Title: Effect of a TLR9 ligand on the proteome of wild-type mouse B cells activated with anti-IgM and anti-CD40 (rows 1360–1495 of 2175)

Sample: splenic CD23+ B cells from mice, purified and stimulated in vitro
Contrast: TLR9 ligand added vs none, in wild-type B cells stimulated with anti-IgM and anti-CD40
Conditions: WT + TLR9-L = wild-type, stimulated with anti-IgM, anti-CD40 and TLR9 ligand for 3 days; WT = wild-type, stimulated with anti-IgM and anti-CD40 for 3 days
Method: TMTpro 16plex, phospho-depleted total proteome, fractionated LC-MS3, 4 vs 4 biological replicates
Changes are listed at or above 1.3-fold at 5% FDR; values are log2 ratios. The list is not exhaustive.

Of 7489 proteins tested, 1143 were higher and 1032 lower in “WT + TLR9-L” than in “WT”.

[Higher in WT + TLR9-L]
{"gene name": "Zdhhc20", "description": "Palmitoyltransferase ZDHHC20", "log2 fold change": "+0.5", "consistent replicates": "4/4"}
{"gene name": "Rex1bd", "description": "Required for excision 1-B domain-containing protein", "log2 fold change": "+0.5", "consistent replicates": "4/4"}
{"gene name": "Ehd4", "description": "Uncharacterized protein", "log2 fold change": "+0.5", "consistent replicates": "4/4"}
{"gene name": "Pwp2", "description": "Periodic tryptophan protein 2 homolog", "log2 fold change": "+0.5", "consistent replicates": "4/4"}
{"gene name": "Abcc5", "description": "ATP-binding cassette sub-family C member 5", "log2 fold change": "+0.5", "consistent replicates": "4/4"}
{"gene name": "Retreg3", "description": "Reticulophagy regulator 3", "log2 fold change": "+0.5", "consistent replicates": "4/4"}
{"gene name": "Plcg1", "description": "1-phosphatidylinositol 4,5-bisphosphate phosphodiesterase gamma", "log2 fold change": "+0.5", "consistent replicates": "4/4"}
{"gene name": "Rpl14", "description": "Large ribosomal subunit protein eL14", "log2 fold change": "+0.5", "consistent replicates": "4/4"}
{"gene name": "Polrmt", "description": "DNA-directed RNA polymerase", "log2 fold change": "+0.5", "consistent replicates": "4/4"}
{"gene name": "Rasa4", "description": "Ras GTPase-activating protein 4", "log2 fold change": "+0.5", "consistent replicates": "4/4"}
{"gene name": "Ppme1", "description": "Protein phosphatase methylesterase 1", "log2 fold change": "+0.5", "consistent replicates": "4/4"}
{"gene name": "Lmtk2", "description": "Serine/threonine-protein kinase LMTK2", "log2 fold change": "+0.5", "consistent replicates": "4/4"}
{"gene name": "Eif4g2", "description": "Eukaryotic translation initiation factor 4, gamma 2", "log2 fold change": "+0.5", "consistent replicates": "4/4"}
{"gene name": "Acaca", "description": "Acetyl-CoA carboxylase 1", "log2 fold change": "+0.5", "consistent replicates": "4/4"}
{"gene name": "Gna11", "description": "Guanine nucleotide binding protein, alpha 11", "log2 fold change": "+0.5", "consistent replicates": "4/4"}
{"gene name": "Phip", "description": "PH-interacting protein", "log2 fold change": "+0.5", "consistent replicates": "4/4"}
{"gene name": "I6L991", "description": "Ig-like domain-containing protein", "log2 fold change": "+0.5", "consistent replicates": "4/4"}
{"gene name": "Smad5", "description": "Mothers against decapentaplegic homolog", "log2 fold change": "+0.5", "consistent replicates": "4/4"}
{"gene name": "Nek1", "description": "Nek1 protein", "log2 fold change": "+0.5", "consistent replicates": "4/4"}
{"gene name": "Heatr1", "description": "HEAT repeat-containing protein 1", "log2 fold change": "+0.5", "consistent replicates": "4/4"}
{"gene name": "Dnph1", "description": "5-hydroxymethyl-dUMP N-hydrolase", "log2 fold change": "+0.5", "consistent replicates": "4/4"}
{"gene name": "Rnf130", "description": "E3 ubiquitin-protein ligase RNF130", "log2 fold change": "+0.5", "consistent replicates": "4/4"}
{"gene name": "Cyria", "description": "CYFIP-related Rac1 interactor A", "log2 fold change": "+0.5", "consistent replicates": "4/4"}
{"gene name": "Sfmbt1", "description": "Sfmbt1 protein", "log2 fold change": "+0.5", "consistent replicates": "4/4"}
{"gene name": "Lrrc1", "description": "Leucine-rich repeat-containing protein 1", "log2 fold change": "+0.5", "consistent replicates": "4/4"}
{"gene name": "Naa16", "description": "N-alpha-acetyltransferase 16, NatA auxiliary subunit", "log2 fold change": "+0.5", "consistent replicates": "4/4"}
{"gene name": "Q8K1F0", "description": "Anti-VIPase light chain variable region", "log2 fold change": "+0.5", "consistent replicates": "4/4"}
{"gene name": "Rida", "description": "2-iminobutanoate/2-iminopropanoate deaminase", "log2 fold change": "+0.5", "consistent replicates": "4/4"}
{"gene name": "Phgdh", "description": "D-3-phosphoglycerate dehydrogenase", "log2 fold change": "+0.5", "consistent replicates": "4/4"}
{"gene name": "Psmd13", "description": "26S proteasome non-ATPase regulatory subunit 13", "log2 fold change": "+0.5", "consistent replicates": "4/4"}
{"gene name": "Nars2", "description": "Asparagine--tRNA ligase", "log2 fold change": "+0.5", "consistent replicates": "4/4"}
{"gene name": "Endod1", "description": "Endonuclease domain-containing 1 protein", "log2 fold change": "+0.5", "consistent replicates": "4/4"}
{"gene name": "Tbl3", "description": "Transducin beta-like protein 3", "log2 fold change": "+0.5", "consistent replicates": "4/4"}
{"gene name": "Riox2", "description": "Ribosomal oxygenase 2", "log2 fold change": "+0.5", "consistent replicates": "4/4"}
{"gene name": "Rhob", "description": "Rho-related GTP-binding protein RhoB", "log2 fold change": "+0.5", "consistent replicates": "4/4"}
{"gene name": "Dctd", "description": "Deoxycytidylate deaminase", "log2 fold change": "+0.5", "consistent replicates": "4/4"}
{"gene name": "Nabp1", "description": "SOSS complex subunit B2", "log2 fold change": "+0.5", "consistent replicates": "4/4"}
{"gene name": "Fam98a", "description": "Protein FAM98A", "log2 fold change": "+0.5", "consistent replicates": "4/4"}
{"gene name": "Lss", "description": "Lanosterol synthase", "log2 fold change": "+0.5", "consistent replicates": "4/4"}
{"gene name": "Nsdhl", "description": "NAD(P)-dependent steroid dehydrogenase-like protein", "log2 fold change": "+0.5", "consistent replicates": "4/4"}
{"gene name": "Cnpy4", "description": "Protein canopy homolog 4", "log2 fold change": "+0.5", "consistent replicates": "4/4"}
{"gene name": "Usp10", "description": "Ubiquitin carboxyl-terminal hydrolase 10", "log2 fold change": "+0.5", "consistent replicates": "4/4"}
{"gene name": "Stk26", "description": "Protein kinase domain-containing protein", "log2 fold change": "+0.5", "consistent replicates": "4/4"}
{"gene name": "Gtpbp2", "description": "GTP-binding protein 2", "log2 fold change": "+0.5", "consistent replicates": "4/4"}
{"gene name": "Gpi", "description": "Glucose-6-phosphate isomerase", "log2 fold change": "+0.5", "consistent replicates": "4/4"}
{"gene name": "Naa40", "description": "N-alpha-acetyltransferase 40", "log2 fold change": "+0.5", "consistent replicates": "4/4"}
{"gene name": "Ncoa4", "description": "Nuclear receptor coactivator 4", "log2 fold change": "+0.5", "consistent replicates": "4/4"}
{"gene name": "Fam91a1", "description": "Skeletal muscle cells re-entry induced", "log2 fold change": "+0.5", "consistent replicates": "4/4"}
{"gene name": "Rpl17", "description": "60S ribosomal protein L17", "log2 fold change": "+0.5", "consistent replicates": "4/4"}
{"gene name": "Arhgap21", "description": "Rho GTPase-activating protein 21", "log2 fold change": "+0.5", "consistent replicates": "4/4"}
{"gene name": "Gapdh", "description": "Glyceraldehyde-3-phosphate dehydrogenase", "log2 fold change": "+0.5", "consistent replicates": "4/4"}
{"gene name": "Prdx3", "description": "Thioredoxin-dependent peroxide reductase, mitochondrial", "log2 fold change": "+0.5", "consistent replicates": "4/4"}
{"gene name": "Klc2", "description": "Kinesin light chain", "log2 fold change": "+0.5", "consistent replicates": "4/4"}
{"gene name": "Plpbp", "description": "Pyridoxal phosphate homeostasis protein", "log2 fold change": "+0.5", "consistent replicates": "4/4"}
{"gene name": "Eif2b2", "description": "Translation initiation factor eIF2B subunit beta", "log2 fold change": "+0.5", "consistent replicates": "4/4"}
{"gene name": "Vps28", "description": "Vacuolar protein sorting-associated protein 28 homolog", "log2 fold change": "+0.5", "consistent replicates": "4/4"}
{"gene name": "Ftl1", "description": "Ferritin light chain 1", "log2 fold change": "+0.5", "consistent replicates": "4/4"}
{"gene name": "Q53VP8", "description": "Kappa chain", "log2 fold change": "+0.5", "consistent replicates": "4/4"}
{"gene name": "Ltv1", "description": "Protein LTV1 homolog", "log2 fold change": "+0.5", "consistent replicates": "4/4"}
{"gene name": "Lamc1", "description": "Laminin subunit gamma-1", "log2 fold change": "+0.5", "consistent replicates": "4/4"}
{"gene name": "Ssh3", "description": "Protein phosphatase Slingshot homolog 3", "log2 fold change": "+0.5", "consistent replicates": "4/4"}
{"gene name": "Chchd7", "description": "Coiled-coil-helix-coiled-coil-helix domain-containing protein 7", "log2 fold change": "+0.5", "consistent replicates": "4/4"}
{"gene name": "Tpd52", "description": "Tumor protein D52", "log2 fold change": "+0.5", "consistent replicates": "4/4"}
{"gene name": "Map4k4", "description": "Mitogen-activated protein kinase kinase kinase kinase 4", "log2 fold change": "+0.5", "consistent replicates": "4/4"}
{"gene name": "Prep", "description": "Prolyl endopeptidase", "log2 fold change": "+0.5", "consistent replicates": "4/4"}
{"gene name": "Calm2", "description": "Calmodulin-2", "log2 fold change": "+0.5", "consistent replicates": "4/4"}
{"gene name": "Utp4", "description": "U3 small nucleolar RNA-associated protein 4 homolog", "log2 fold change": "+0.5", "consistent replicates": "4/4"}
{"gene name": "mKIAA0032", "description": "MKIAA0032 protein", "log2 fold change": "+0.5", "consistent replicates": "4/4"}

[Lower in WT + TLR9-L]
{"gene": "Ccdc50", "protein name": "Coiled-coil domain-containing protein 50", "log2 fold change": -0.5, "consistent replicates": "4/4"}
{"gene": "Cstf2t", "protein name": "Cleavage stimulation factor subunit 2 tau variant", "log2 fold change": -0.5, "consistent replicates": "4/4"}
{"gene": "Brca1", "protein name": "Breast cancer type 1 susceptibility protein homolog", "log2 fold change": -0.5, "consistent replicates": "4/4"}
{"gene": "Ado", "protein name": "2-aminoethanethiol dioxygenase", "log2 fold change": -0.5, "consistent replicates": "4/4"}
{"gene": "Capn1", "protein name": "Calcium-activated neutral proteinase 1", "log2 fold change": -0.5, "consistent replicates": "4/4"}
{"gene": "Apoe", "protein name": "Apoe protein", "log2 fold change": -0.5, "consistent replicates": "4/4"}
{"gene": "Rufy3", "protein name": "Protein RUFY3", "log2 fold change": -0.5, "consistent replicates": "4/4"}
{"gene": "Ndufb9", "protein name": "NADH dehydrogenase [ubiquinone] 1 beta subcomplex subunit 9", "log2 fold change": -0.5, "consistent replicates": "4/4"}
{"gene": "Rnf2", "protein name": "E3 ubiquitin-protein ligase RING2", "log2 fold change": -0.5, "consistent replicates": "4/4"}
{"gene": "Nsl1", "protein name": "Kinetochore-associated protein NSL1 homolog", "log2 fold change": -0.5, "consistent replicates": "4/4"}
{"gene": "Pde7a", "protein name": "High affinity 3',5'-cyclic-AMP phosphodiesterase 7A", "log2 fold change": -0.5, "consistent replicates": "4/4"}
{"gene": "Ociad1", "protein name": "OCIA domain-containing protein 1", "log2 fold change": -0.5, "consistent replicates": "4/4"}
{"gene": "Maco1", "protein name": "Macoilin", "log2 fold change": -0.5, "consistent replicates": "4/4"}
{"gene": "Myh9", "protein name": "Myosin-9", "log2 fold change": -0.5, "consistent replicates": "4/4"}
{"gene": "Wdfy4", "protein name": "WD repeat- and FYVE domain-containing protein 4", "log2 fold change": -0.5, "consistent replicates": "4/4"}
{"gene": "Dnttip1", "protein name": "Deoxynucleotidyltransferase terminal-interacting protein 1", "log2 fold change": -0.5, "consistent replicates": "4/4"}
{"gene": "Mitd1", "protein name": "MIT domain-containing protein 1", "log2 fold change": -0.5, "consistent replicates": "4/4"}
{"gene": "Iqgap1", "protein name": "Ras GTPase-activating-like protein IQGAP1", "log2 fold change": -0.5, "consistent replicates": "4/4"}
{"gene": "Rchy1", "protein name": "RING finger and CHY zinc finger domain-containing protein 1", "log2 fold change": -0.5, "consistent replicates": "4/4"}
{"gene": "Slc17a5", "protein name": "Sialin", "log2 fold change": -0.5, "consistent replicates": "4/4"}
{"gene": "Lmf2", "protein name": "Lipase maturation factor 2", "log2 fold change": -0.5, "consistent replicates": "4/4"}
{"gene": "Mkrn1", "protein name": "RING-type E3 ubiquitin transferase", "log2 fold change": -0.5, "consistent replicates": "4/4"}
{"gene": "Rtf1", "protein name": "RNA polymerase-associated protein RTF1 homolog", "log2 fold change": -0.5, "consistent replicates": "4/4"}
{"gene": "Q80WR5", "protein name": "UPF0688 protein C1orf174 homolog", "log2 fold change": -0.5, "consistent replicates": "4/4"}
{"gene": "Tomm70", "protein name": "Mitochondrial import receptor subunit TOM70", "log2 fold change": -0.5, "consistent replicates": "4/4"}
{"gene": "Rgl2", "protein name": "Ral guanine nucleotide dissociation stimulator-like 2", "log2 fold change": -0.5, "consistent replicates": "4/4"}
{"gene": "Timm23", "protein name": "Mitochondrial import inner membrane translocase subunit TIM23", "log2 fold change": -0.5, "consistent replicates": "4/4"}
{"gene": "Dnajc17", "protein name": "DnaJ homolog subfamily C member 17", "log2 fold change": -0.5, "consistent replicates": "4/4"}
{"gene": "Znf513", "protein name": "Zinc finger protein 513", "log2 fold change": -0.5, "consistent replicates": "4/4"}
{"gene": "Atl3", "protein name": "Atlastin-3", "log2 fold change": -0.5, "consistent replicates": "4/4"}
{"gene": "Ankrd49", "protein name": "Ankyrin repeat domain-containing protein 49", "log2 fold change": -0.5, "consistent replicates": "4/4"}
{"gene": "Papolg", "protein name": "Poly(A) polymerase gamma", "log2 fold change": -0.5, "consistent replicates": "4/4"}
{"gene": "Ssna1", "protein name": "Microtubule nucleation factor SSNA1", "log2 fold change": -0.5, "consistent replicates": "4/4"}
{"gene": "Fbxl15", "protein name": "F-box/LRR-repeat protein 15", "log2 fold change": -0.5, "consistent replicates": "4/4"}
{"gene": "Irf2bp2", "protein name": "Interferon regulatory factor 2-binding protein 2", "log2 fold change": -0.5, "consistent replicates": "4/4"}
{"gene": "Ap3m2", "protein name": "AP-3 complex subunit mu-2", "log2 fold change": -0.5, "consistent replicates": "4/4"}
{"gene": "Dxo", "protein name": "Decapping nuclease", "log2 fold change": -0.5, "consistent replicates": "4/4"}
{"gene": "Jpt2", "protein name": "Uncharacterized protein", "log2 fold change": -0.5, "consistent replicates": "4/4"}
{"gene": "Zbtb1", "protein name": "Uncharacterized protein", "log2 fold change": -0.5, "consistent replicates": "4/4"}
{"gene": "Bclaf3", "protein name": "BCLAF1 and THRAP3 family member 3", "log2 fold change": -0.5, "consistent replicates": "4/4"}
{"gene": "Mfsd5", "protein name": "Molybdate-anion transporter", "log2 fold change": -0.5, "consistent replicates": "4/4"}
{"gene": "Tmpo", "protein name": "Lamina-associated polypeptide 2, isoforms alpha/zeta", "log2 fold change": -0.5, "consistent replicates": "4/4"}
{"gene": "Ifi203", "protein name": "Interferon-activable protein 203", "log2 fold change": -0.5, "consistent replicates": "4/4"}
{"gene": "Thap1", "protein name": "THAP domain-containing protein 1", "log2 fold change": -0.5, "consistent replicates": "4/4"}
{"gene": "Ppp1r18", "protein name": "Phostensin", "log2 fold change": -0.5, "consistent replicates": "4/4"}
{"gene": "Prp4k", "protein name": "Serine/threonine-protein kinase PRP4 homolog", "log2 fold change": -0.5, "consistent replicates": "4/4"}
{"gene": "Prkcd", "protein name": "Protein kinase C delta type", "log2 fold change": -0.5, "consistent replicates": "4/4"}
{"gene": "Rbmx", "protein name": "RNA-binding motif protein, X chromosome", "log2 fold change": -0.5, "consistent replicates": "4/4"}
{"gene": "Adcy7", "protein name": "Adenylate cyclase", "log2 fold change": -0.5, "consistent replicates": "4/4"}
{"gene": "Erp29", "protein name": "Endoplasmic reticulum resident protein 29", "log2 fold change": -0.5, "consistent replicates": "4/4"}
{"gene": "Scrn2", "protein name": "Secernin-2", "log2 fold change": -0.5, "consistent replicates": "4/4"}
{"gene": "Tmed3", "protein name": "Transmembrane emp24 domain-containing protein 3", "log2 fold change": -0.5, "consistent replicates": "4/4"}
{"gene": "Irf9", "protein name": "Interferon regulatory factor 9", "log2 fold change": -0.5, "consistent replicates": "4/4"}
{"gene": "Ccnk", "protein name": "Cyclin-K", "log2 fold change": -0.5, "consistent replicates": "4/4"}
{"gene": "Aldh2", "protein name": "Aldehyde dehydrogenase, mitochondrial", "log2 fold change": -0.5, "consistent replicates": "4/4"}
{"gene": "Myl12b", "protein name": "Myosin regulatory light chain 12B", "log2 fold change": -0.5, "consistent replicates": "4/4"}
{"gene": "Ckap2l", "protein name": "Cytoskeleton-associated protein 2-like", "log2 fold change": -0.5, "consistent replicates": "4/4"}
{"gene": "Ptprs", "protein name": "Receptor-type tyrosine-protein phosphatase S", "log2 fold change": -0.5, "consistent replicates": "4/4"}
{"gene": "Cdc7", "protein name": "Cell division cycle 7-related protein kinase", "log2 fold change": -0.5, "consistent replicates": "4/4"}
{"gene": "Kif20b", "protein name": "Kif20b protein", "log2 fold change": -0.5, "consistent replicates": "4/4"}
{"gene": "Uxs1", "protein name": "UDP-glucuronic acid decarboxylase 1", "log2 fold change": -0.5, "consistent replicates": "4/4"}
{"gene": "Zfp608", "protein name": "Zinc finger protein 608", "log2 fold change": -0.5, "consistent replicates": "4/4"}
{"gene": "Kat7", "protein name": "Histone acetyltransferase", "log2 fold change": -0.5, "consistent replicates": "4/4"}
{"gene": "Mvp", "protein name": "Major vault protein", "log2 fold change": -0.5, "consistent replicates": "4/4"}
{"gene": "Dcp1b", "protein name": "DCP1 decapping enzyme homolog b (S. cerevisiae)", "log2 fold change": -0.5, "consistent replicates": "4/4"}
{"gene": "Pikfyve", "protein name": "1-phosphatidylinositol 3-phosphate 5-kinase", "log2 fold change": -0.5, "consistent replicates": "4/4"}
{"gene": "Gatad2b", "protein name": "Transcriptional repressor p66-beta", "log2 fold change": -0.5, "consistent replicates": "4/4"}
{"gene": "Eif4enif1", "protein name": "Eukaryotic translation initiation factor 4E transporter", "log2 fold change": -0.5, "consistent replicates": "4/4"}